Mediator of RNA polymerase II transcription subunit 14 (MED14), Arabidopsis thaliana

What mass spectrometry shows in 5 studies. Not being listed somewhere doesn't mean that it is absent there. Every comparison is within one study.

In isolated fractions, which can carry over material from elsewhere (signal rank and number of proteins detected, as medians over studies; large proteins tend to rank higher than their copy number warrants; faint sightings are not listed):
- chloroplasts  no. 440 of 3700 (1 study)

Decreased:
- seeds of Arabidopsis thaliana accession Cvi-0 vs seeds of Arabidopsis thaliana accession Col-0 | Cvi-0 vs Col-0, imbibed seeds, monosomal fraction | 3.1-fold (n=3)

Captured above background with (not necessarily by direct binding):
- anti-FLAG pull-downs from flowers of Arabidopsis thaliana | NRPD1-3xFLAG pull-down vs nrpd1-3 mutant without tag | quantified only in NRPD1 WT (n=3)
- streptavidin pull-downs from Arabidopsis thaliana seedlings expressing RGA-TurboID vs streptavidin pull-downs from Arabidopsis thaliana seedlings expressing GFP-TurboID | RGA-TurboID pull-down vs GFP-TurboID control | 2.4-fold (n=3)
- GFP-trap pull-downs from nuclei of Arabidopsis thaliana shoot tissue | CHR4 pull-down vs YFP alone | 3.7-fold (n=3)